# CELE_R05A10.1 – Abnormal cell migration protein 18-like fibronectin type I domain-containing protein, Caenorhabditis elegans

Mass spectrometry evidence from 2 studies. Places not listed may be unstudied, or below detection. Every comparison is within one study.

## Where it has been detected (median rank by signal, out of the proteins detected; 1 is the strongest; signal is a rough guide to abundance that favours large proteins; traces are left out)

  dauer larva; rank 920 of 3100 (1 study)

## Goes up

  whole L1 larvae of Caenorhabditis elegans (wild type N2) | UV-B (60 mJ/cm2, 6 h) vs mock treatment | 1.7-fold (n=5)
  whole L1 larvae of Caenorhabditis elegans lin-52(n771) mutants | UV-B (60 mJ/cm2, 6 h) vs mock treatment | 1.6-fold (n=5)

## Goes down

  whole daf-2(e1370) mutant Caenorhabditis elegans larvae | L3 larvae (exiting dauer) vs dauer larvae | quantified only in dauer (n=3)